# PTBP1-like RNA recognition motif 2 domain-containing protein (Tc00.1047053511727.190) in Trypanosoma cruzi

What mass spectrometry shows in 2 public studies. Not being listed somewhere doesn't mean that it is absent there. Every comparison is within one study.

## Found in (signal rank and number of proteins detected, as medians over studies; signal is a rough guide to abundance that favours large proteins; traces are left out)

- epimastigotes	rank 470 of 7500 (1 study)
- amastigotes	rank 560 of 4700 (1 study)
- trypomastigotes	rank 660 of 3400 (1 study)
- cultured cells	rank 500 of 1900 (1 study)
- cultured cells	rank 730 of 1900 (1 study)